Rattus norvegicus Sptb Spectrin beta chain

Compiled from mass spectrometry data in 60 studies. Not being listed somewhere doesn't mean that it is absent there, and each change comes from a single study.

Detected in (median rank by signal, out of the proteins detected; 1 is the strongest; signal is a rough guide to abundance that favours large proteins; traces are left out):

- blood | #13 of 1400 (1 study)
- neurointermediate lobe of pituitary | #120 of 7400 (2 studies, 84 to 150)
- left atrium | #210 of 5600 (1 study)
- right atrium | #210 of 5700 (1 study)
- primitive heart tube | #310 of 7100 (1 study)
- nucleus accumbens | #390 of 5900 (2 studies, 210 to 580)
- heart left ventricle | #300 of 3300 (5 studies, 110 to 1100)
- heart primordium | #480 of 7200 (1 study)
- right ventricle | #460 of 5300 (1 study)
- left ventricle | #490 of 5400 (1 study)
- cerebrospinal fluid | #210 of 990 (1 study)
- cerebellum molecular layer | #630 of 5100 (1 study)
- cochlea | #460 of 2000 (1 study)
- medial prefrontal cortex | #700 of 4500 (1 study)
- heart | #680 of 4200 (9 studies, middle half 600 to 750)
- hippocampus | #710 of 4400 (9 studies, middle half 490 to 1400)
- medial amygdala | #780 of 4500 (1 study)
- brain | #710 of 3300 (3 studies, 710 to 740)
- cardiomyocytes | #1000 of 5500 (1 study)
- plantaris muscle | #450 of 1100 (1 study)
- skeletal muscle | #820 of 3400 (1 study)
- frontal cortex | #1100 of 5800 (2 studies, 380 to 1800)
- lung | #1300 of 7600 (2 studies, 490 to 2100)
- cerebral cortex | #950 of 3900 (1 study)
- cerebellar white matter | #1100 of 4900 (1 study)
- spinal cord | #1700 of 6700 (2 studies, 200 to 3300)
- neocortex | #1200 of 3300 (1 study)
- prostate | #1700 of 3900 (1 study)
- R28 cells | #1800 of 4200 (1 study)
- INS-1E cells | #3000 of 10000 (1 study)
- liver | #2000 of 4100 (5 studies, 1300 to 3200)
- glomerulus | #2600 of 6200 (1 study)
- trigeminal ganglion | #2800 of 4800 (1 study)
- kidney | #2900 of 5100 (3 studies, 1100 to 4700)
- atrial cardiomyocytes | #2800 of 4400 (1 study)

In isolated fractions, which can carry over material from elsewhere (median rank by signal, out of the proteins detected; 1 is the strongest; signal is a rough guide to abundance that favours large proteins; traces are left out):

- frontal cortex, synaptosomes | #330 of 6700 (1 study)
- INS-1E cells, nucleus | #670 of 9300 (1 study)
- hippocampus, synaptoneurosomes | #620 of 3800 (1 study)
- liver, microsomes | #1500 of 5400 (1 study)

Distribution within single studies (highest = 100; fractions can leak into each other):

- left atrium 100, right atrium 86, right ventricle 39, left ventricle 34
- lung 100, skeletal muscle 58, kidney 10, testis 4
- fractions of INS-1E cells: nucleus 100, cytoplasm 11, whole 10, membranes 7

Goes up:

- 4 h after 13.5 min ischemia-reperfusion vs early time point, without preconditioning, in left ventricular myocardium of adult male Sprague-Dawley rats: 1.5-fold (n=8)
- 3 h after oleic acid vs before treatment, in lung tissue of rats: 1.9-fold (n=3)

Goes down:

- thapsigargin 200 nM (24 h) vs untreated, in rat INS-1E insulinoma cells: 1.5-fold (n=2)

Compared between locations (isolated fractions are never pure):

- synaptic vesicle fraction vs synaptosome fraction, in Rattus norvegicus brain: 24-fold lower (n=3)
- brain vs liver, in Rattus norvegicus: 1.8-fold higher (n=3)
- defect callus with scaffold vs contralateral bone, diabetic rats, 21 days, in femoral bone tissue of rats: 1.9-fold lower (n=4)
- membrane fraction vs total lysate, in Rattus norvegicus INS-1E cells: 1.8-fold lower (n=3)
- nucleus vs total lysate, in Rattus norvegicus INS-1E cells: 9.6-fold higher (n=3)
- tubules vs glomeruli, after ex vivo perifusion, in Rattus norvegicus: 9.6-fold lower (n=3)
- left atrium vs left ventricle, in heart tissue of rats: 2.3-fold higher (n=3)
- lung vs kidney, in Rattus norvegicus: 9.2-fold higher (n=4)
- right atrium vs right ventricle, in heart tissue of rats: 2.2-fold higher (n=3)
- leg muscle vs kidney, in Rattus norvegicus: 6.3-fold higher (n=4)